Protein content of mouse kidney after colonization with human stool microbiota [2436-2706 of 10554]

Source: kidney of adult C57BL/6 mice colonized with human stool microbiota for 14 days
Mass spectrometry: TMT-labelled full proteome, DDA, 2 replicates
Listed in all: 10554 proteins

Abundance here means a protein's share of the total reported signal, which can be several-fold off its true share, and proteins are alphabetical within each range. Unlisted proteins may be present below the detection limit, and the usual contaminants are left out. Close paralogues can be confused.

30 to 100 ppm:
Aadac, Arylacetamide deacetylase
Aak1, AP2-associated protein kinase 1
Abca3, Phospholipid-transporting ATPase ABCA3
Abcb1a, ATP-dependent translocase ABCB1
Abcc4, ATP-binding cassette sub-family C member 4
Abcg4, ATP-binding cassette subfamily G member 4
Ace2, Angiotensin-converting enzyme 2
Acot13, Acyl-coenzyme A thioesterase 13
Actr10, Actin-related protein 10
Adss2, Adenylosuccinate synthetase isozyme 2
Aimp2, Aminoacyl tRNA synthase complex-interacting multifunctional protein 2
Alyref, THO complex subunit 4
Ap2s1, AP-2 complex subunit sigma
Apoc1, Apolipoprotein C-I
Arfip1, Arfaptin-1
Arhgap17, Rho GTPase-activating protein 17
Arhgap35, Rho GTPase-activating protein 35
Arid1a, AT-rich interactive domain-containing protein 1A
Arl3, ADP-ribosylation factor-like protein 3
Armc1, Armadillo repeat-containing protein 1
Arrb1, Beta-arrestin-1
Asah1, Acid ceramidase
Aspg, 60 kDa lysophospholipase
Atl2, Atlastin-2
Bcr, Breakpoint cluster region protein
Bid, BH3-interacting domain death agonist
Bod1l, Biorientation of chromosomes in cell division protein 1-like 1
Brsk1, Serine/threonine-protein kinase BRSK1
C9, Complement component C9
Ca5b, Carbonic anhydrase 5B, mitochondrial
Cab39l, Calcium-binding protein 39-like
Cap2, Adenylyl cyclase-associated protein 2
Cc2d1b, Coiled-coil and C2 domain-containing protein 1B
Ccdc6, Coiled-coil domain-containing protein 6
Ccdc88a, Girdin
Ccdc91, Coiled-coil domain-containing protein 91
Cd151, CD151 antigen
Cdc42bpa, Serine/threonine-protein kinase MRCK alpha
Cdc73, Parafibromin
Cdh2, Cadherin-2
Cers2, Ceramide synthase 2
Cfi, Complement factor I
Chid1, Chitinase domain-containing protein 1
Chmp3, Charged multivesicular body protein 3
Chpt1, Cholinephosphotransferase 1
Cltrn, Collectrin
Cmtr1, Cap-specific mRNA (nucleoside-2'-O-)-methyltransferase 1
Coa7, Cytochrome c oxidase assembly factor 7
Cog1, Conserved oligomeric Golgi complex subunit 1
Copz1, Coatomer subunit zeta-1
Coq5, 2-methoxy-6-polyprenyl-1,4-benzoquinol methylase, mitochondrial
Coq7, NADPH-dependent 3-demethoxyubiquinone 3-hydroxylase, mitochondrial
Cpne1, Copine-1
Cpsf6, Cleavage and polyadenylation specificity factor subunit 6
Cpsf7, Cleavage and polyadenylation specificity factor subunit 7
Cracdl, Capping protein-inhibiting regulator of actin-like
Csk, Tyrosine-protein kinase CSK
Csnk2a2, Casein kinase II subunit alpha'
Ctps1, CTP synthase 1
Cux1, Homeobox protein cut-like 1
Dag1, Dystroglycan 1
Ddrgk1, DDRGK domain-containing protein 1
Dhrs7b, Dehydrogenase/reductase SDR family member 7B
Diaph2, Protein diaphanous homolog 2
Dis3l2, DIS3-like exonuclease 2
Dnajc2, DnaJ homolog subfamily C member 2
Dock4, Dedicator of cytokinesis protein 4
Dpp10, Inactive dipeptidyl peptidase 10
Dpp6, A-type potassium channel modulatory protein DPP6
Efhd2, EF-hand domain-containing protein D2
Eif2b3, Eukaryotic translation initiation factor 2B, subunit 3
Elac2, Zinc phosphodiesterase ELAC protein 2
Elmo1, Engulfment and cell motility protein 1
Eml4, Echinoderm microtubule-associated protein-like 4
Endog, Endonuclease G, mitochondrial
Epcam, Epithelial cell adhesion molecule
Eppk1, Epiplakin
Erlin1, Erlin-1
Ero1a, ERO1-like protein alpha
Exoc3l2, Exocyst complex component 3-like 2
Exoc6, Exocyst complex component 6
Faf2, FAS-associated factor 2
Fam120c, Constitutive coactivator of PPAR-gamma-like protein 2
Fam151a, Protein FAM151A
Fdps, Farnesyl pyrophosphate synthase
Fmnl2, Formin-like protein 2
Fmr1, Fragile X messenger ribonucleoprotein 1
Gbp2, Guanylate-binding protein 2
Gga1, ADP-ribosylation factor-binding protein GGA1
Glb1l, Beta-galactosidase-1-like protein
Glyr1, Cytokine-like nuclear factor N-PAC
Gmpr, GMP reductase 1
Gnas, Guanine nucleotide-binding protein G(s) subunit alpha isoforms XLas
Gnpda2, Glucosamine-6-phosphate deaminase 2
Gns, N-acetylglucosamine-6-sulfatase
Grm3, Metabotropic glutamate receptor 3
Gtpbp4, GTP-binding protein 4
H2-K1, H-2 class I histocompatibility antigen, K-B alpha chain
Habp4, Intracellular hyaluronan-binding protein 4
Hacd3, Very-long-chain (3R)-3-hydroxyacyl-CoA dehydratase 3
Helz2, 3'-5' exoribonuclease HELZ2
Herc2, E3 ubiquitin-protein ligase HERC2
Herc4, Probable E3 ubiquitin-protein ligase HERC4
Hip1, Huntingtin-interacting protein 1
Hrg, Histidine-rich glycoprotein
Hspa14, Heat shock 70 kDa protein 14
Htra2, Serine protease HTRA2, mitochondrial
Igf1r, Insulin-like growth factor 1 receptor
Ik, Protein Red
Inhca, Inhibitor of carbonic anhydrase
Inpp1, Inositol polyphosphate 1-phosphatase
Itih5, Inter-alpha-trypsin inhibitor heavy chain H5
Kcnj16, Inward rectifier potassium channel 16
Kctd12, BTB/POZ domain-containing protein KCTD12
Kif3b, Kinesin-like protein KIF3B
Kif5c, Kinesin heavy chain isoform 5C
Kl, Klotho
Kpna6, Importin subunit alpha-7
Lamp1, Lysosome-associated membrane glycoprotein 1
Larp4, La-related protein 4
Larp4b, La-related protein 4B
Lgi1, Leucine-rich glioma-inactivated protein 1
Lig3, DNA ligase 3
Lmtk2, Serine/threonine-protein kinase LMTK2
Lrrc8a, Volume-regulated anion channel subunit LRRC8A
Lrrfip1, Leucine-rich repeat flightless-interacting protein 1
Lzts3, Leucine zipper putative tumor suppressor 3
Maip1, m-AAA protease-interacting protein 1, mitochondrial
Manf, Mesencephalic astrocyte-derived neurotrophic factor
Map2k6, Dual specificity mitogen-activated protein kinase kinase 6
Mark3, MAP/microtubule affinity-regulating kinase 3
Mat2b, Methionine adenosyltransferase 2 subunit beta
Mcat, Malonyl-CoA-acyl carrier protein transacylase, mitochondrial
Mcee, Methylmalonyl-CoA epimerase, mitochondrial
Mesd, LRP chaperone MESD
Mfsd4b5, Major facilitator superfamily domain-containing 4B5
Micu1, Calcium uptake protein 1, mitochondrial
Misp3, MISP family member 3
Mpp2, MAGUK p55 subfamily member 2
Mrpl22, Large ribosomal subunit protein uL22m
Mrpl37, Large ribosomal subunit protein mL37
Mrpl45, Large ribosomal subunit protein mL45
Mrpl46, Large ribosomal subunit protein mL46
Mrpl58, Large ribosomal subunit protein mL62
Mrps2, Small ribosomal subunit protein uS2m
Mrps6, Small ribosomal subunit protein bS6m
Mthfs, 5-formyltetrahydrofolate cyclo-ligase
Mtnd4, NADH-ubiquinone oxidoreductase chain 4
Mup20, Major urinary protein 20
Naga, Alpha-N-acetylgalactosaminidase
Nans, N-acetylneuraminate-9-phosphate synthase
Nbas, Neuroblastoma-amplified sequence
Ndufaf7, Protein arginine methyltransferase NDUFAF7, mitochondrial
Ndufb11, NADH dehydrogenase [ubiquinone] 1 beta subcomplex subunit 11, mitochondrial
Nemf, Ribosome quality control complex subunit NEMF
Neu1, Sialidase-1
Ngly1, Peptide-N(4)-(N-acetyl-beta-glucosaminyl)asparagine amidase
Nif3l1, NIF3-like protein 1
Nup50, Nuclear pore complex protein Nup50
Nutf2, Nuclear transport factor 2
Ogdhl, oxoglutarate dehydrogenase (succinyl-transferring)
Orm1, Alpha-1-acid glycoprotein 1
Os9, Protein OS-9
Osbpl3, Oxysterol-binding protein-related protein 3
Pacs1, Phosphofurin acidic cluster sorting protein 1
Pafah1b3, Platelet-activating factor acetylhydrolase IB subunit alpha1
Paip1, Polyadenylate-binding protein-interacting protein 1
Pak2, Serine/threonine-protein kinase PAK 2
Papss1, Bifunctional 3'-phosphoadenosine 5'-phosphosulfate synthase 1
Pbld2, Phenazine biosynthesis-like domain-containing protein 2
Pde4c, 3',5'-cyclic-AMP phosphodiesterase 4C
Pex19, Peroxisomal biogenesis factor 19
Pfdn6, Prefoldin subunit 6
Phka1, Phosphorylase b kinase regulatory subunit alpha, skeletal muscle isoform
Pik3r4, Phosphoinositide 3-kinase regulatory subunit 4
Pkn2, Serine/threonine-protein kinase N2
Plekha5, Pleckstrin homology domain-containing, family A member 5
Plxna4, Plexin-A4
Pnpla6, Patatin-like phospholipase domain-containing protein 6
Poldip3, Polymerase delta-interacting protein 3
Ppfia1, Ppfia1 protein
Ppm1f, Protein phosphatase 1F
Ppp1r9a, Protein phosphatase 1, regulatory subunit 9A
Ppp1r9b, Neurabin-2
Ppp2r5d, Serine/threonine-protein phosphatase 2A 56 kDa regulatory subunit
Ppt1, Palmitoyl-protein thioesterase 1
Prmt1, Protein arginine N-methyltransferase 1
Ptpn1, Tyrosine-protein phosphatase non-receptor type 1
Rab3d, Ras-related protein Rab-3D
Ralb, Ras-related protein Ral-B
Ran, GTP-binding nuclear protein Ran
Rbbp4, Histone-binding protein RBBP4
Rcc2, Protein RCC2
Rdh13, Retinol dehydrogenase 13
Rictor, Rapamycin-insensitive companion of mTOR
Rnf40, E3 ubiquitin-protein ligase BRE1B
Romo1, Reactive oxygen species modulator 1
Rpl22, Large ribosomal subunit protein eL22
Rps12, Small ribosomal subunit protein eS12
Rps6ka3, Ribosomal protein S6 kinase alpha-3
Rsl1d1, Ribosomal L1 domain-containing protein 1
RtcA, RNA 3'-terminal phosphate cyclase
Sars2, Serine--tRNA ligase, mitochondrial
Scyl1, N-terminal kinase-like protein
Sec24a, Protein transport protein Sec24A
Selenoo, Protein adenylyltransferase SelO, mitochondrial
Septin11, Septin-11
Septin3, Neuronal-specific septin-3
Sf1, Splicing factor 1
Sf3b6, Splicing factor 3B subunit 6
Sfn, 14-3-3 protein sigma
Sfxn3, Sideroflexin-3
Sgk2, Serine/threonine-protein kinase Sgk2
Shank1, SH3 and multiple ankyrin repeat domains protein 1
Slc22a13, Solute carrier family 22 member 13
Slc22a22, Solute carrier family 22 member 22
Slc25a24, Mitochondrial adenyl nucleotide antiporter SLC25A24
Slc25a42, Mitochondrial coenzyme A transporter SLC25A42
Slc25a45, Solute carrier family 25 member 45
Slc26a1, Sulfate anion transporter 1
Slc32a1, Vesicular inhibitory amino acid transporter
Smap2, Stromal membrane-associated protein 2
Smg1, Serine/threonine-protein kinase SMG1
Snap29, Synaptosomal-associated protein 29
Snrpf, Small nuclear ribonucleoprotein F
Snx12, Sorting nexin-12
Sorbs3, Vinexin
Spart, Spartin
Sptlc2, Serine palmitoyltransferase 2
Srgap3, SLIT-ROBO Rho GTPase-activating protein 3
Ssrp1, FACT complex subunit SSRP1
Stard10, START domain-containing protein 10
Stat3, Signal transducer and activator of transcription 3
Stk38l, Serine/threonine-protein kinase 38-like
Stoml2, Stomatin-like protein 2, mitochondrial
Stx7, Syntaxin-7
Stxbp5, Syntaxin-binding protein 5
Sumo2, Small ubiquitin-related modifier 2
Supv3l1, ATP-dependent RNA helicase SUPV3L1, mitochondrial
Sympk, Symplekin
Tanc2, Protein TANC2
Taok3, Serine/threonine-protein kinase TAO3
Tbcel, Tubulin-specific chaperone cofactor E-like protein
Tex2, Testis-expressed protein 2
Tha1, L-threonine aldolase
Thy1, Thy-1 membrane glycoprotein
Tmem126a, Transmembrane protein 126A
Tmem205, Transmembrane protein 205
Tmem65, Transmembrane protein 65
Tnfaip8, Tumor necrosis factor alpha-induced protein 8
Tnpo3, Transportin-3
Tom1l2, TOM1-like protein 2
Tomm40, Mitochondrial import receptor subunit TOM40 homolog
Treh, Trehalase
Trpv4, Transient receptor potential cation channel subfamily V member 4
Ttll12, Tubulin--tyrosine ligase-like protein 12
Ubqln2, Ubiquilin-2
Ubr3, E3 ubiquitin-protein ligase UBR3
Unc13a, Protein unc-13 homolog A
Usp19, Ubiquitin carboxyl-terminal hydrolase 19
Vps16, Vacuolar protein sorting-associated protein 16 homolog
Vps33b, Vacuolar protein sorting-associated protein 33B
Vps51, Vacuolar protein sorting-associated protein 51 homolog
Wbp11, WW domain-binding protein 11
Wbp2, WW domain-binding protein 2
Wdr48, WD repeat-containing protein 48
Wfs1, Wolframin
Wwp1, NEDD4-like E3 ubiquitin-protein ligase WWP1
Xrn2, 5'-3' exoribonuclease 2
Zc3h14, Zinc finger CCCH domain-containing protein 14
Znfx1, NFX1-type zinc finger-containing protein 1